## Bacteroides thetaiotaomicron BT_2415 Aminotransferase (EC 2.6.1.-)

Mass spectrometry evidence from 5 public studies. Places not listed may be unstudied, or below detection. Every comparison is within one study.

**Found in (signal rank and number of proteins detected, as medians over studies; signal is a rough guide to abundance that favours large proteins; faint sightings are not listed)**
• cultured cells (Bacteroides thetaiotaomicron with Agathobacter rectalis)	rank 180 of 2000 (1 study)
• cultured cells	rank 190 of 1900 (4 studies, 150 to 250)

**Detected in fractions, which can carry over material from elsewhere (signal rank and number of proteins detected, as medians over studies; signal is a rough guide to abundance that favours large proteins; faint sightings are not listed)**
• cultured cells, membranes	rank 750 of 3200 (1 study)

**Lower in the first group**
• mucin vs glucose as sole carbon source, in Bacteroides thetaiotaomicron VPI-5482 cultures in minimal medium: 1.6x (n=3)
• rokA (glucokinase) deletion vs wild type, in whole cells of Bacteroides thetaiotaomicron VPI-5482: 1.7x (n=5)
• rokA deletion in ppGpp0 background vs ppGpp0 alone, in whole cells of Bacteroides thetaiotaomicron VPI-5482: 1.7x (n=6)